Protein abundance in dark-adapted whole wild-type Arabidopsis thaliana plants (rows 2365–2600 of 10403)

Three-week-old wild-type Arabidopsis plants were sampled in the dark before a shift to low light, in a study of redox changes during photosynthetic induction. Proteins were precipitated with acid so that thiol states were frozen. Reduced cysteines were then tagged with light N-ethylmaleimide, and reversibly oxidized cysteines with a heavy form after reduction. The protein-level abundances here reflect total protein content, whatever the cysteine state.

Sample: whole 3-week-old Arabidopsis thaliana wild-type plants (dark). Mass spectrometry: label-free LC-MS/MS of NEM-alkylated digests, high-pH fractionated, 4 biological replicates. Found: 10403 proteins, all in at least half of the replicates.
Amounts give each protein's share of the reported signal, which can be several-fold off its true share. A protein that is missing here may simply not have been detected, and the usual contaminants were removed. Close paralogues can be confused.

- CAS1 – Cycloartenol synthase  50 ppm
- RFNR2 – Ferredoxin--NADP reductase, root isozyme 2, chloroplastic  50 ppm
- CYOP – Probable cytosolic oligopeptidase A  50 ppm
- LAP1 – Leucine aminopeptidase 1  50 ppm
- At1g30880 – Uncharacterized protein  50 ppm
- LSM7 – Sm-like protein LSM7  50 ppm
- At1g70650 – Ran BP2/NZF zinc finger-like superfamily protein  50 ppm
- At3g19650 – At3g19650  50 ppm
- WCRKC2 – Thioredoxin-like 3-2, chloroplastic  50 ppm
- EMB2731 – ER membrane protein complex subunit 8/9 homolog  50 ppm
- At2g23930 – Probable small nuclear ribonucleoprotein G  50 ppm
- At3g19800 – Large ribosomal RNA subunit accumulation protein YCED homolog 2, chloroplastic  50 ppm
- RFS5 – Probable galactinol--sucrose galactosyltransferase 5  49 ppm
- NCA1 – Protein NCA1  49 ppm
- HIPL2 – HIPL2 protein  49 ppm
- At1g79720 – At1g79720  49 ppm
- NUDT26 – Nudix hydrolase 26, chloroplastic  49 ppm
- MTI20.11 – At5g57860  49 ppm
- At5g27820 – At5g27820  49 ppm
- At1g04900 – Protein arginine methyltransferase NDUFAF7  49 ppm
- AMI1 – Amidase 1  49 ppm
- At4g25730 – Putative rRNA methyltransferase  49 ppm
- At4g36680 – Small ribosomal subunit protein mL103 (rPPR7)  49 ppm
- RFNR1 – Ferredoxin--NADP reductase, root isozyme 1, chloroplastic  49 ppm
- FTSH1 – ATP-dependent zinc metalloprotease FTSH 1, chloroplastic  49 ppm
- At2g39795 – Uncharacterized protein At2g39795, mitochondrial  49 ppm
- At1g01490 – Heavy metal transport/detoxification superfamily protein  49 ppm
- RIN1 – RuvB-like protein 1  49 ppm
- RPT4B – 26S proteasome regulatory subunit S10B homolog B  49 ppm
- At2g38610 – KH domain-containing protein At2g38610  49 ppm
- At1g16800 – P-loop containing nucleoside triphosphate hydrolases superfamily protein  49 ppm, found in 3 of 4
- At4g19610 – Nucleotide/nucleic acid binding protein  49 ppm
- At1g09870 – Multiple inositol polyphosphate phosphatase 1  49 ppm
- At3g09620 – P-loop containing nucleoside triphosphate hydrolases superfamily protein  49 ppm
- LIF2 – Heterogeneous nuclear ribonucleoprotein Q  49 ppm
- HISN8 – Histidinol dehydrogenase, chloroplastic  49 ppm
- CRR42 – Protein CHLORORESPIRATORY REDUCTION 42, chloroplastic  49 ppm
- CYP84A1 – Cytochrome P450 84A1  49 ppm
- PKP1 – Plastidial pyruvate kinase 1, chloroplastic  49 ppm
- VPS60-1 – Vacuolar protein sorting-associated protein 60.1  49 ppm
- At2g40290 – Eukaryotic translation initiation factor 2 subunit alpha homolog  49 ppm
- DPE1 – 4-alpha-glucanotransferase DPE1, chloroplastic/amyloplastic  49 ppm
- At3g54760 – Dentin sialophosphoprotein-like protein  49 ppm
- JAL22 – Jacalin-related lectin 22  49 ppm
- PGDH1 – D-3-phosphoglycerate dehydrogenase 1, chloroplastic  49 ppm
- At3g04140 – Ankyrin repeat family protein  49 ppm, found in 2 of 4
- DSP4 – Phosphoglucan phosphatase DSP4, chloroplastic  49 ppm
- LGALDH – L-galactose dehydrogenase  49 ppm
- BCA5 – Beta carbonic anhydrase 5, chloroplastic  48 ppm
- RPS14C – Small ribosomal subunit protein uS11x  48 ppm
- PSP – Phosphoserine phosphatase, chloroplastic  48 ppm
- FAB1D – Putative 1-phosphatidylinositol-3-phosphate 5-kinase FAB1D  48 ppm
- NSN1 – Guanine nucleotide-binding protein-like NSN1  48 ppm
- At3g18760 – Translation elongation factor EF1B/ribosomal protein S6 family protein  48 ppm
- ENODL19 – Early nodulin-like protein 19  48 ppm
- TWD40-1 – Transducin/WD40 repeat-like superfamily protein  48 ppm
- CYP22 – Peptidyl-prolyl cis-trans isomerase CYP22  48 ppm
- PGL3 – 6-phosphogluconolactonase 3, chloroplastic  48 ppm
- GTE11 – Transcription factor GTE11  48 ppm
- AtRPAC14 – DNA-directed RNA polymerase 14 kDa subunit (AtRPAC14)  48 ppm
- CHLI2 – Magnesium-chelatase subunit ChlI-2, chloroplastic  48 ppm
- At4g08520 – Coatomer subunit zeta-3  48 ppm
- RSZ21 – Serine/arginine-rich splicing factor RSZ21  48 ppm
- RACK1A – Small ribosomal subunit protein RACK1z  48 ppm
- UBC36 – Ubiquitin-conjugating enzyme E2 36  48 ppm
- BRO1 – Vacuolar-sorting protein BRO1  48 ppm
- GC2 – Golgin candidate 2  48 ppm
- SDH2-2 – Succinate dehydrogenase [ubiquinone] iron-sulfur subunit 2, mitochondrial  48 ppm
- GET4 – Golgi-to-ER traffic-like protein  48 ppm
- GBF1 – G-box-binding factor 1  48 ppm
- PSAT1 – Phosphoserine aminotransferase 1, chloroplastic  48 ppm
- At3g62110 – AT3g62110  48 ppm
- PUX8 – Plant UBX domain-containing protein 8  48 ppm
- At1g71780 – WD repeat protein  48 ppm
- RNC3 – At1g55140  48 ppm
- AT3G08943 – ARM repeat superfamily protein  48 ppm
- RBR1 – Retinoblastoma-related 1  48 ppm
- GG1 – Guanine nucleotide-binding protein subunit gamma 1  48 ppm
- At1g64390 – Endoglucanase 6  47 ppm
- AFPH2 – AFP homolog 2  47 ppm
- At4g10000 – Thioredoxin family protein  47 ppm
- HSP93-III – Clp ATPase  47 ppm
- BGAL8 – Beta-galactosidase  47 ppm
- UCRY – Cytochrome b-c1 complex subunit 10, mitochondrial  47 ppm
- VSR1 – Vacuolar-sorting receptor 1  47 ppm
- HTA12 – Histone H2A  47 ppm
- At1g16350 – Inosine-5'-monophosphate dehydrogenase 2  47 ppm
- RPA3A – Replication protein A 14 kDa subunit A  47 ppm
- CTPA1 – Carboxyl-terminal-processing peptidase 1, chloroplastic  47 ppm
- AT2G28240 – ATP-dependent helicase family protein  47 ppm
- At1g27350 – At1g27330  47 ppm
- ALDH6B2 – Methylmalonate-semialdehyde dehydrogenase [acylating], mitochondrial  47 ppm
- At1g06650 – 1-aminocyclopropane-1-carboxylate oxidase homolog 3  47 ppm
- HY5 – Transcription factor HY5  47 ppm
- At2g46100 – At2g46100  47 ppm
- TIF3D1 – Eukaryotic translation initiation factor 3 subunit D  47 ppm
- MCO15.9 – Large ribosomal subunit protein uL30m  47 ppm
- F17O14.7 – AT3g08600/F17O14_7  47 ppm
- At1g07790 – Histone H2B.1  47 ppm
- NUP54 – Nuclear pore complex protein NUP54  47 ppm
- F18E5.200 – AT4g21580/F18E5_200  47 ppm
- WHY3 – Single-stranded DNA-binding protein WHY3, chloroplastic  47 ppm
- FHY1 – Haloacid dehalogenase-like hydrolase (HAD) superfamily protein  47 ppm
- EXO – Protein EXORDIUM  47 ppm
- TIC110 – Protein TIC110, chloroplastic  47 ppm
- RAD23B – Ubiquitin receptor RAD23  47 ppm
- MINE1 – Cell division topological specificity factor homolog, chloroplastic  47 ppm
- LOG8 – Cytokinin riboside 5'-monophosphate phosphoribohydrolase LOG8  47 ppm
- T8M16_80 – AT3g56750/T8M16_80  47 ppm
- At1g12775 – Pentatricopeptide repeat-containing protein At1g12775, mitochondrial  47 ppm, found in 3 of 4
- At3g12130 – Zinc finger CCCH domain-containing protein 36  47 ppm
- F22G10.8 – At1g53640/F22G10.8  47 ppm
- AT1G09150 – Pseudouridine synthase and archaeosine transglycosylase (PUA) domain-containing protein  47 ppm
- At3g16760 – At3g16760  47 ppm
- At2g03420/T4M8.15 – Uncharacterized protein At2g03420  47 ppm
- At1g64850 – At1g64850/F13O11_15  46 ppm
- ENP1 – Bystin  46 ppm
- At1g33610 – Receptor like protein  46 ppm
- PLP3B – Thioredoxin domain-containing protein PLP3B  46 ppm
- SEC61G1 – Protein transport protein Sec61 subunit gamma-1  46 ppm
- F9E10.24 – ADP-glucose pyrophosphorylase family protein  46 ppm
- DAC – AT3g17930/MEB5_15  46 ppm
- LTA3 – Dihydrolipoamide acetyltransferase component of pyruvate dehydrogenase complex  46 ppm
- DJC65 – At1g77930  46 ppm
- At3g04780 – PITH domain-containing protein At3g04780  46 ppm
- GSNAP – Gamma-soluble NSF attachment protein  46 ppm
- LIP2 – Octanoyltransferase LIP2, mitochondrial  46 ppm
- At4g26910 – Dihydrolipoyllysine-residue succinyltransferase component of 2-oxoglutarate dehydrogenase complex 2, mitochondrial  46 ppm
- At1g12570 – At1g12570  46 ppm
- At4g26860 – Pyridoxal phosphate homeostasis protein  46 ppm
- At1g78140 – Uncharacterized methyltransferase At1g78140, chloroplastic  46 ppm
- CuAOalpha2 – Amine oxidase [copper-containing] alpha 2, peroxisomal  46 ppm
- PNSB5 – Photosynthetic NDH subunit of subcomplex B 5, chloroplastic  46 ppm
- At2g39270 – Probable adenylate kinase 6, chloroplastic  46 ppm
- RRP7 – Ribosomal RNA-processing 7 protein  46 ppm
- TPS27 – 1,8-cineole synthase 1, chloroplastic  46 ppm
- COL5 – Zinc finger protein CONSTANS-LIKE 5  46 ppm
- At1g51805 – Leucine-rich repeat protein kinase family protein  46 ppm
- At1g14650 – Probable splicing factor 3A subunit 1  46 ppm
- CLPB3 – Chaperone protein ClpB3, chloroplastic  46 ppm
- XTH16 – Probable xyloglucan endotransglucosylase/hydrolase protein 16  46 ppm
- WEB1 – Protein WEAK CHLOROPLAST MOVEMENT UNDER BLUE LIGHT 1  46 ppm
- At2g35820 – Ureidoglycolate hydrolase  46 ppm
- At1g06060 – LisH and RanBPM domains containing protein  46 ppm
- APS2 – ATP sulfurylase 2  46 ppm
- UCH2 – Ubiquitin carboxyl-terminal hydrolase 2  46 ppm
- At1g80270 – Pentatricopeptide repeat-containing protein At1g80270, mitochondrial  45 ppm
- At1g28600 – GDSL esterase/lipase At1g28600  45 ppm
- sks5 – AT1G76160 protein  45 ppm
- At1g01170 – At1g01170  45 ppm
- ABCB2 – ABC transporter B family member 2  45 ppm
- At3g07470 – Cohesin domain-containing protein  45 ppm
- AT5G06110 – Cell division related protein-like  45 ppm
- BOLA2 – Protein BOLA2  45 ppm
- FUC95A – Alpha-L-fucosidase 2  45 ppm
- GSH3 – Probable glutamate dehydrogenase 3  45 ppm
- FOLD2 – Bifunctional protein FolD 2  45 ppm
- ABCB19 – ABC transporter B family member 19  45 ppm
- TATA – Sec-independent protein translocase protein TATA, chloroplastic  45 ppm
- F24G16.90 – Mitochondrial proton/calcium exchanger protein  45 ppm
- PVA11 – Vesicle-associated protein 1-1  45 ppm
- RGP5 – Probable UDP-arabinopyranose mutase 5  45 ppm
- PRP19B – Pre-mRNA-processing factor 19 homolog 2  45 ppm
- AT2G38870 – Putative protease inhibitor  45 ppm
- FTSH4 – ATP-dependent zinc metalloprotease FTSH 4, mitochondrial  45 ppm
- CSN8 – COP9 signalosome complex subunit 8  45 ppm
- HEXO2 – Beta-hexosaminidase 2  45 ppm
- VTC4 – Inositol-phosphate phosphatase  45 ppm
- LSM8 – Sm-like protein LSM8  45 ppm
- At1g07310 – Calcium-dependent lipid-binding (CaLB domain) family protein  45 ppm
- CA1 – Carbonic anhydrase  45 ppm
- PHB6 – Prohibitin-6, mitochondrial  45 ppm
- PCR1 – Protein PLANT CADMIUM RESISTANCE 1  45 ppm
- AKR4C8 – Aldo-keto reductase family 4 member C8  45 ppm
- AT5G41770 – Crooked neck protein, putative / cell cycle protein  45 ppm
- CYP71A27 – Cytochrome P450, family 71, subfamily A, polypeptide 27  45 ppm
- MNS3 – Mannosyl-oligosaccharide 1,2-alpha-mannosidase MNS3  45 ppm
- At3g20680 – AT3g20680/F3H11_7  45 ppm
- ELF9 – At5g16260  45 ppm
- CBE1 – Chorismate synthase  44 ppm
- ATHM3 – Thioredoxin superfamily protein  44 ppm
- At4g20830 – Berberine bridge enzyme-like 19  44 ppm
- At4g32930 – UPF0587 protein C1orf123 homolog  44 ppm
- AT5G10780 – ER membrane protein complex subunit 4  44 ppm
- ENGB-2 – AT5g11480/F15N18_70  44 ppm
- CB5-A – Cytochrome b5 isoform A  44 ppm
- AL4 – PHD finger protein ALFIN-LIKE 4  44 ppm
- At3g57890 – TBCC domain-containing protein 1  44 ppm
- At2g42760 – At2g42760  44 ppm
- CSE – Caffeoylshikimate esterase  44 ppm
- F26K9_240 – At3g62810  44 ppm
- IPMS1 – 2-isopropylmalate synthase 1, chloroplastic  44 ppm
- RABB1C – Ras-related protein RABB1c  44 ppm
- CML42 – Calcium-binding protein CML42  44 ppm
- PAI2 – N-(5'-phosphoribosyl)anthranilate isomerase 2, chloroplastic  44 ppm
- ACP4 – Acyl carrier protein 4  44 ppm
- RFC5 – Replication factor C subunit 5  44 ppm
- At4g19880 – Glutathione S-transferase family protein  44 ppm
- MAP65-2 – 65-kDa microtubule-associated protein 2  44 ppm
- SRK2G – Serine/threonine-protein kinase SRK2G  44 ppm
- At1g60770 – Large ribosomal subunit protein mL101 (rPPR4)  44 ppm
- F13I12.300 – Transmembrane protein, putative (DUF247)  44 ppm
- At3g13150 – Pentatricopeptide repeat-containing protein At3g13150  44 ppm
- VPS20.2 – Vacuolar protein sorting-associated protein 20 homolog 2  44 ppm
- VCS – Enhancer of mRNA-decapping protein 4  44 ppm
- At5g08300 – Succinate--CoA ligase [ADP-forming] subunit alpha-1, mitochondrial  44 ppm
- CRR7 – Protein CHLORORESPIRATORY REDUCTION 7, chloroplastic  44 ppm
- At5g30490 – At5g30145  44 ppm
- At3g59780 – Rhodanese/Cell cycle control phosphatase superfamily protein  44 ppm
- At1g03140 – Pre-mRNA-splicing factor 18  44 ppm
- At2g42770 – Expressed protein  44 ppm
- PIP – Proline iminopeptidase  44 ppm
- At1g62850 – Class I peptide chain release factor  44 ppm
- PGL5 – Probable 6-phosphogluconolactonase 5  44 ppm
- At4g12830 – AT4g12830/T20K18_180  44 ppm
- At1g63310/F9N12_7 – Uncharacterized protein At1g63310  44 ppm
- At4g18740 – Rho termination factor  44 ppm
- CHR4 – Protein CHROMATIN REMODELING 4  44 ppm
- ACA1 – Calcium-transporting ATPase 1  44 ppm
- CAP1 – Adenylyl cyclase-associated protein  43 ppm
- RDP1 – Ribosome assembly factor mrt4  43 ppm
- NUP35 – Nuclear pore complex protein NUP35  43 ppm
- TASH3 – SH3 domain-containing protein  43 ppm
- ZHD1 – Zinc-finger homeodomain protein 1  43 ppm
- At2g34620 – Mitochondrial transcription termination factor family protein  43 ppm
- ARI2 – RBR-type E3 ubiquitin transferase  43 ppm
- At1g51730 – Ubiquitin-conjugating enzyme family protein  43 ppm
- T12H20.10 – Phosphoenolpyruvate carboxylase family protein  43 ppm
- RFC1 – Replication factor C subunit 1  43 ppm
- ISPG – 4-hydroxy-3-methylbut-2-en-1-yl diphosphate synthase (ferredoxin), chloroplastic  43 ppm
- AT1G52600 – signal peptidase I  43 ppm
- OPR1 – 12-oxophytodienoate reductase 1  43 ppm
- At4g08280 – Glutaredoxin-like protein  43 ppm
- ASN2 – Asparagine synthetase [glutamine-hydrolyzing] 2  43 ppm
- ACS – Acetyl-coenzyme A synthetase, chloroplastic/glyoxysomal  43 ppm
- At5g10050 – At5g10050  43 ppm